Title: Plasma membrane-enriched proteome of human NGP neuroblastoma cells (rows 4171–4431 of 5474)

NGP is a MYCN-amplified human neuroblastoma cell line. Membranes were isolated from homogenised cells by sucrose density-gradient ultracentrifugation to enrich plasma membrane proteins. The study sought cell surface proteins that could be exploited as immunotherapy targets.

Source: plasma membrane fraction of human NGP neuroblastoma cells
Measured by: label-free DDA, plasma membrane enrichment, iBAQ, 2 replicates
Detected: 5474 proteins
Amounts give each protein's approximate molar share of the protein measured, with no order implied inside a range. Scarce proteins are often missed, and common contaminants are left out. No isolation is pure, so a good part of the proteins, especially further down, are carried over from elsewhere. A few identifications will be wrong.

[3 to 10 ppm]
gene	protein	known_location
ABCB10	ATP-binding cassette sub-family B member 10, mitochondrial	mitochondrion
ACVR1	Activin receptor type-1	membrane
ACVR2B	Activin receptor type-2B	cell membrane
AGO3	Protein argonaute-3	cytoplasm and p-body
AGPAT5	1-acyl-sn-glycerol-3-phosphate acyltransferase epsilon	endoplasmic reticulum and nucleus
AK4	Adenylate kinase 4, mitochondrial	mitochondrion
AKAP5	A-kinase anchor protein 5	postsynaptic recycling endosome membrane and cell projection
AKT3	RAC-gamma serine/threonine-protein kinase	nucleus and cytoplasm
ANGEL2	Protein angel homolog 2	
APBA2	Amyloid-beta A4 precursor protein-binding family A member 2	
APOOL	MICOS complex subunit MIC27	mitochondrion
ARHGEF1	Rho guanine nucleotide exchange factor 1	cytoplasm and membrane
ARPP19	cAMP-regulated phosphoprotein 19	cytoplasm
ASAP2	Arf-GAP with SH3 domain, ANK repeat and PH domain-containing protein 2	cytoplasm and Golgi
ASPHD2	Aspartate beta-hydroxylase domain-containing protein 2	membrane
ASRGL1	Isoaspartyl peptidase/L-asparaginase	cytoplasm
ATP11B	Phospholipid-transporting ATPase IF	recycling endosome membrane and early endosome
ATP13A3	Polyamine-transporting ATPase 13A3	recycling endosome membrane and early endosome membrane
BAZ1A	Bromodomain adjacent to zinc finger domain protein 1A	nucleus
BIN1	Myc box-dependent-interacting protein 1	nucleus and cytoplasm
CACTIN	Splicing factor Cactin	nucleus and cytoplasm
CCDC51	Mitochondrial potassium channel	mitochondrion
CCDC85C	Coiled-coil domain-containing protein 85C	cell junction and tight junction
CDC73	Parafibromin	nucleus
CDKN2AIPNL	CDKN2AIP N-terminal-like protein	
CEP41	Centrosomal protein of 41 kDa	cytoplasm and cytoskeleton
CERT1	Ceramide transfer protein	cytoplasm and Golgi
CHCHD5	Coiled-coil-helix-coiled-coil-helix domain-containing protein 5	mitochondrion
CHMP7	Charged multivesicular body protein 7	cytoplasm and nucleus
CLASP2	CLIP-associating protein 2	cytoplasm and cytoskeleton
CLSTN3	Calsyntenin-3	postsynaptic cell membrane and endoplasmic reticulum
CLUH	Clustered mitochondria protein homolog	cytoplasm and cytoplasmic granule
CORO2B	Coronin-2B	cytoplasm and cytoskeleton
CRBN	Protein cereblon	cytoplasm and nucleus
CRELD2	Protein disulfide isomerase CRELD2	endoplasmic reticulum
CSNK1D	Casein kinase I isoform delta	cytoplasm and nucleus
CSNK1G2	Casein kinase I isoform gamma-2	cytoplasm and cell cortex
CST3	Cystatin-C	secreted
CTBP2	C-terminal-binding protein 2	nucleus and synapse
CTSF	Cathepsin F	lysosome
CXCR4	C-X-C chemokine receptor type 4	cell membrane and cell junction
CYTH3/CYTH2	Cytohesin-3	cytoplasm and cytosol
DAGLA	Diacylglycerol lipase-alpha	cell membrane and postsynaptic density membrane
DDX10	Probable ATP-dependent RNA helicase DDX10	cytoplasm and nucleus
DDX41	Probable ATP-dependent RNA helicase DDX41	nucleus and cytoplasm
DHRS4/DHRS4L1	Dehydrogenase/reductase SDR family member 4	peroxisome and nucleus
DHX16	Pre-mRNA-splicing factor ATP-dependent RNA helicase DHX16	nucleus and nucleoplasm
DHX8	ATP-dependent RNA helicase DHX8	nucleus
DISP2	Protein dispatched homolog 2	membrane
DLG3	Disks large homolog 3	
DNAJC12	DnaJ homolog subfamily C member 12	cytoplasm
DPH6	Diphthine--ammonia ligase	
DPP6	A-type potassium channel modulatory protein DPP6	cell membrane
DPY19L1	Protein C-mannosyl-transferase DPY19L1	endoplasmic reticulum
DPY19L3	Protein C-mannosyl-transferase DPY19L3	endoplasmic reticulum
DTYMK	Thymidylate kinase	
DVL2	Segment polarity protein dishevelled homolog DVL-2	cell membrane and cytoplasm
EIF4ENIF1	Eukaryotic translation initiation factor 4E transporter	cytoplasm and p-body
EIF4G3	Eukaryotic translation initiation factor 4 gamma 3	
ENTREP3	Protein ENTREP3	membrane
EPHA7	Ephrin type-A receptor 7	cell membrane
ERAP1	Endoplasmic reticulum aminopeptidase 1	endoplasmic reticulum
EXD2	Exonuclease 3'-5' domain-containing protein 2	mitochondrion and nucleus
EXTL3	Exostosin-like 3	endoplasmic reticulum and Golgi
FAM167A	Protein FAM167A	
FAM50A	Protein FAM50A	nucleus
FBXO30	F-box only protein 30	
FGFR1	Fibroblast growth factor receptor 1	cell membrane and nucleus
FHOD1	FH1/FH2 domain-containing protein 1	cytoplasm and cytoskeleton
FKRP	Ribitol 5-phosphate transferase FKRP	Golgi and secreted
FKTN	Ribitol-5-phosphate transferase FKTN	Golgi and cytoplasm
FMNL1	Formin-like protein 1	cytoplasm and cell membrane
FNBP4	Formin-binding protein 4	
FNDC3B	Fibronectin type III domain-containing protein 3B	membrane
FRK	Tyrosine-protein kinase FRK	cytoplasm and nucleus
FSD1L	FSD1-like protein	
FURIN	Furin	Golgi and cell membrane
GALNT13	Polypeptide N-acetylgalactosaminyltransferase 13	Golgi
GBA2	Non-lysosomal glucosylceramidase	endoplasmic reticulum and Golgi
GBE1	1,4-alpha-glucan-branching enzyme	
GFM1	Elongation factor G, mitochondrial	mitochondrion
GNB1L	Guanine nucleotide-binding protein subunit beta-like protein 1	cytoplasm and nucleus
GOT2	Aspartate aminotransferase, mitochondrial	mitochondrion and cell membrane
GSE1	Genetic suppressor element 1	
GTF2H1	General transcription factor IIH subunit 1	nucleus
HAUS7	HAUS augmin-like complex subunit 7	cytoplasm and cytoskeleton
HECTD3	E3 ubiquitin-protein ligase HECTD3	cytoplasm and perinuclear region
HEXIM1	Protein HEXIM1	nucleus and cytoplasm
HIGD1A	HIG1 domain family member 1A, mitochondrial	mitochondrion
HMMR	Hyaluronan mediated motility receptor	cell surface and cytoplasm
HOOK2	Protein Hook homolog 2	cytoplasm and cytoskeleton
HSPA2	Heat shock-related 70 kDa protein 2	cytoplasm and cytoskeleton
IFT140	Intraflagellar transport protein 140 homolog	cytoplasm and cytoskeleton
IGLON5	IgLON family member 5	secreted
IGSF21	Immunoglobulin superfamily member 21	postsynaptic cell membrane
INF2	Inverted formin-2	cytoplasm and perinuclear region
INPP5F	Phosphatidylinositide phosphatase SAC2	membrane and clathrin-coated pit
INTS7	Integrator complex subunit 7	nucleus and chromosome
ITGB1BP1	Integrin beta-1-binding protein 1	nucleus and cytoplasm
JAK1	Tyrosine-protein kinase JAK1	endomembrane system
JAKMIP1	Janus kinase and microtubule-interacting protein 1	cytoplasm and cytoskeleton
JMJD6	Bifunctional arginine demethylase and lysyl-hydroxylase JMJD6	nucleus and nucleoplasm
JPH1	Junctophilin-1	cell membrane and endoplasmic reticulum
KCNH8	Voltage-gated delayed rectifier potassium channel KCNH8	membrane
KIF11	Kinesin-like protein KIF11	cytoplasm and cytoskeleton
KIF23	Kinesin-like protein KIF23	nucleus and cytoplasm
KIF5A	Kinesin heavy chain isoform 5A	cytoplasm and perinuclear region
KLC4	Kinesin light chain 4	cytoplasm and cytoskeleton
KLHL25	Kelch-like protein 25	
LARP4B	La-related protein 4B	cytoplasm and cytosol
LDLR	Low-density lipoprotein receptor	cell membrane and membrane
LEO1	RNA polymerase-associated protein LEO1	nucleus
LMF1	Lipase maturation factor 1	endoplasmic reticulum
LOX	Protein-lysine 6-oxidase	secreted and extracellular space
LPIN1	Phosphatidate phosphatase LPIN1	cytoplasm and cytosol
LRIG2	Leucine-rich repeats and immunoglobulin-like domains protein 2	cell membrane and cytoplasm
LRSAM1	E3 ubiquitin-protein ligase LRSAM1	cytoplasm
LRWD1	Leucine-rich repeat and WD repeat-containing protein 1	nucleus and chromosome
LZTFL1	Leucine zipper transcription factor-like protein 1	cytoplasm
MACO1	Macoilin	nucleus and cell projection
MAP4K5	Mitogen-activated protein kinase kinase kinase kinase 5	cytoplasm
MAPRE3	Microtubule-associated protein RP/EB family member 3	cytoplasm and cytoskeleton
MAU2	MAU2 chromatid cohesion factor homolog	nucleus and nucleoplasm
METAP2	Methionine aminopeptidase 2	cytoplasm
MFSD14B/MFSD14CP	Hippocampus abundant transcript-like protein 1	membrane
MGA	MAX gene-associated protein	nucleus
MIEF1	Mitochondrial dynamics protein MIEF1	mitochondrion
MIOS	GATOR2 complex protein MIOS	lysosome
MPC1	Mitochondrial pyruvate carrier 1	mitochondrion
MRPL40	Large ribosomal subunit protein mL40	mitochondrion
MRPS7	Small ribosomal subunit protein uS7m	mitochondrion
MRS2	Magnesium transporter MRS2 homolog, mitochondrial	mitochondrion
MYH14	Myosin-14	
MYO19	Unconventional myosin-XIX	mitochondrion and cytoplasm
MZT2B/MZT2A	Mitotic-spindle organizing protein 2B	cytoplasm and cytoskeleton
NAA16	N-alpha-acetyltransferase 16, NatA auxiliary subunit	
NAA30	N-alpha-acetyltransferase 30	cytoplasm and nucleus
NACAD	NAC-alpha domain-containing protein 1	cytoplasm and nucleus
NBEA	Neurobeachin	cytoplasm and membrane
NBN	Nibrin	nucleus and chromosome
NDUFAF1	Complex I intermediate-associated protein 30, mitochondrial	mitochondrion
NEK3	Serine/threonine-protein kinase Nek3	cytoplasm and cell projection
NEMF	Ribosome quality control complex subunit NEMF	cytoplasm and cytosol
NEPRO	Nucleolus and neural progenitor protein	nucleus and nucleolus
NHEJ1	Non-homologous end-joining factor 1	nucleus and chromosome
NOM1	Nucleolar MIF4G domain-containing protein 1	nucleus and nucleolus
NOS1AP	Carboxyl-terminal PDZ ligand of neuronal nitric oxide synthase protein	cell projection and filopodium
NUDT12	NAD-capped RNA hydrolase NUDT12	cytoplasm and peroxisome
NUDT16	U8 snoRNA-decapping enzyme	nucleus and nucleoplasm
NUP50	Nuclear pore complex protein Nup50	nucleus and nuclear pore complex
OSBPL11	Oxysterol-binding protein-related protein 11	late endosome membrane and Golgi
OSGEP	tRNA N6-adenosine threonylcarbamoyltransferase	cytoplasm and nucleus
P2RX4	P2X purinoceptor 4	cell membrane and lysosome
PAAF1	Proteasomal ATPase-associated factor 1	
PACSIN3	Protein kinase C and casein kinase substrate in neurons protein 3	cytoplasm and cell membrane
PANK4	4'-phosphopantetheine phosphatase	cytoplasm
PBK	Lymphokine-activated killer T-cell-originated protein kinase	
PCF11	Pre-mRNA cleavage complex 2 protein Pcf11	nucleus
PCOLCE	Procollagen C-endopeptidase enhancer 1	secreted
PCYT1A	Choline-phosphate cytidylyltransferase A	cytoplasm and cytosol
PDLIM7	PDZ and LIM domain protein 7	cytoplasm and cytoskeleton
PDPK1/PDPK2P	3-phosphoinositide-dependent protein kinase 1	cytoplasm and nucleus
PGP	Glycerol-3-phosphate phosphatase	
PGS1	CDP-diacylglycerol--glycerol-3-phosphate 3-phosphatidyltransferase, mitochondrial	mitochondrion
PI4K2B	Phosphatidylinositol 4-kinase type 2-beta	cytoplasm and cytosol
PIAS1	E3 SUMO-protein ligase PIAS1	nucleus and pml body
PIGW	Glucosaminyl-phosphatidylinositol-acyltransferase PIGW	endoplasmic reticulum
PIKFYVE	1-phosphatidylinositol 3-phosphate 5-kinase	endosome membrane and early endosome membrane
PKD2	Polycystin-2	cell projection and cilium membrane
PLD2	Phospholipase D2	cell membrane
PLEKHH3	Pleckstrin homology domain-containing family H member 3	
PLEKHM3	Pleckstrin homology domain-containing family M member 3	cytoplasm and Golgi
PLPP1	Phospholipid phosphatase 1	cell membrane and apical cell membrane
POLRMT	DNA-directed RNA polymerase, mitochondrial	mitochondrion
POMT1	Protein O-mannosyl-transferase 1	endoplasmic reticulum
PPFIA2	Liprin-alpha-2	cytoplasm and cell surface
PPIG	Peptidyl-prolyl cis-trans isomerase G	nucleus
PRRC2A	Protein PRRC2A	cytoplasm and nucleus
PRUNE2	Protein prune homolog 2	cytoplasm
PSME4	Proteasome activator complex subunit 4	cytoplasm and cytosol
PTCD3	Small ribosomal subunit protein mS39	mitochondrion
PTPN12	Tyrosine-protein phosphatase non-receptor type 12	cytoplasm and cell junction
PTPN9	Tyrosine-protein phosphatase non-receptor type 9	cytoplasm
PTPRA	Receptor-type tyrosine-protein phosphatase alpha	cell membrane and cell junction
PTPRK	Receptor-type tyrosine-protein phosphatase kappa	cell junction and adherens junction
PUM2	Pumilio homolog 2	cytoplasm and cytoplasmic granule
PXK	PX domain-containing protein kinase-like protein	cytoplasm and cell membrane
QTRT1	Queuine tRNA-ribosyltransferase catalytic subunit 1	cytoplasm and mitochondrion
RAB11FIP1	Rab11 family-interacting protein 1	recycling endosome and cytoplasmic vesicle
RAB36	Ras-related protein Rab-36	Golgi
RAF1	RAF proto-oncogene serine/threonine-protein kinase	cytoplasm and cell membrane
RASA1	Ras GTPase-activating protein 1	cytoplasm
RBM19	Probable RNA-binding protein 19	nucleus and nucleolus
RECK	Reversion-inducing cysteine-rich protein with Kazal motifs	cell membrane
RICTOR	Rapamycin-insensitive companion of mTOR	cell membrane and endoplasmic reticulum
RIF1	Telomere-associated protein RIF1	nucleus and chromosome
RIPOR1	Rho family-interacting cell polarization regulator 1	cytoplasm and Golgi
RNF20	E3 ubiquitin-protein ligase BRE1A	nucleus
ROBO2	Roundabout homolog 2	membrane
ROCK1	Rho-associated protein kinase 1	cytoplasm and cytoskeleton
RPRD2	Regulation of nuclear pre-mRNA domain-containing protein 2	
RRP36	Ribosomal RNA processing protein 36 homolog	nucleus and nucleolus
RRP8	Ribosomal RNA-processing protein 8	nucleus and nucleolus
RUFY1	RUN and FYVE domain-containing protein 1	early endosome membrane
SETD3	Actin-histidine N-methyltransferase	cytoplasm and nucleus
SH2B1	SH2B adapter protein 1	cytoplasm and membrane
SHC1	SHC-transforming protein 1	cytoplasm and cell junction
SLC26A2	Sulfate transporter	cell membrane and apical cell membrane
SLX9	Ribosome biogenesis protein SLX9 homolog	nucleus and nucleolus
SMAD4	Mothers against decapentaplegic homolog 4	cytoplasm and nucleus
SNAP47	Synaptosomal-associated protein 47	endomembrane system and cytoplasm
SORL1	Sortilin-related receptor	Golgi and endosome membrane
SPOCK1	Testican-1	secreted and extracellular space
SPPL3	Signal peptide peptidase-like 3	endoplasmic reticulum and Golgi
SPRY2	Protein sprouty homolog 2	cytoplasm and cytoskeleton
ST8SIA3	Alpha-N-acetylneuraminate alpha-2,8-sialyltransferase ST8SIA3	Golgi
SULF2	Extracellular sulfatase Sulf-2	endoplasmic reticulum and Golgi
TBC1D5	TBC1 domain family member 5	endosome membrane and cytoplasmic vesicle
TCAF1	TRPM8 channel-associated factor 1	cell membrane
TELO2	Telomere length regulation protein TEL2 homolog	cytoplasm and membrane
TERF2	Telomeric repeat-binding factor 2	nucleus and chromosome
TFB2M	Dimethyladenosine transferase 2, mitochondrial	mitochondrion
TLK2	Serine/threonine-protein kinase tousled-like 2	nucleus and nucleoplasm
TMCO3	Transmembrane and coiled-coil domain-containing protein 3	membrane
TMEM184B	Transmembrane protein 184B	membrane
TMEM248	Transmembrane protein 248	membrane
TPGS1	Tubulin polyglutamylase complex subunit 1	cytoplasm and cytoskeleton
TPST1	Protein-tyrosine sulfotransferase 1	Golgi
TRAF2	TNF receptor-associated factor 2	cytoplasm
TRAPPC6B	Trafficking protein particle complex subunit 6B	Golgi and endoplasmic reticulum
TRIM33	E3 ubiquitin-protein ligase TRIM33	nucleus
TRIM67	Tripartite motif-containing protein 67	cytoplasm and cytoskeleton
TRIR	Telomerase RNA component interacting RNase	
TRMT11	tRNA (guanine(10)-N(2))-methyltransferase TRMT11	cytoplasm
TSKU	Tsukushi	secreted
TTC27	Tetratricopeptide repeat protein 27	
TTC7B	Tetratricopeptide repeat protein 7B	cytoplasm and cytosol
TUBA4A	Tubulin alpha-4A chain	cytoplasm and cytoskeleton
UACA	Uveal autoantigen with coiled-coil domains and ankyrin repeats	nucleus and cytoplasm
UBE4A	Ubiquitin conjugation factor E4 A	cytoplasm
UBP1	Upstream-binding protein 1	nucleus
URB1	Nucleolar pre-ribosomal-associated protein 1	nucleus and nucleolus
USP3	Ubiquitin carboxyl-terminal hydrolase 3	nucleus and cytoplasm
VMA12	Vacuolar ATPase assembly protein VMA12	cytoplasmic vesicle and copi-coated vesicle membrane
VPS37A	Vacuolar protein sorting-associated protein 37A	late endosome membrane and nucleus
VPS4B	Vacuolar protein sorting-associated protein 4B	late endosome membrane
WFS1	Wolframin	endoplasmic reticulum and cytoplasmic vesicle
WNK2	Serine/threonine-protein kinase WNK2	cytoplasm and cell membrane
WRAP73	WD repeat-containing protein WRAP73	cytoplasm and cytoskeleton
WRNIP1	ATPase WRNIP1	nucleus and cytoplasm
XYLB	Xylulose kinase	
YARS2	Tyrosine--tRNA ligase, mitochondrial	mitochondrion
YME1L1	ATP-dependent zinc metalloprotease YME1L1	mitochondrion
ZBTB12	Zinc finger and BTB domain-containing protein 12	nucleus
ZC3H11A	Zinc finger CCCH domain-containing protein 11A	nucleus
ZC3H4	Zinc finger CCCH domain-containing protein 4	chromosome
ZC3H7B	Zinc finger CCCH domain-containing protein 7B	nucleus
ZC3H8	Zinc finger CCCH domain-containing protein 8	nucleus
ZDHHC20	Palmitoyltransferase ZDHHC20	Golgi and cell membrane
ZDHHC3	Palmitoyltransferase ZDHHC3	Golgi
ZNHIT6	Box C/D snoRNA protein 1	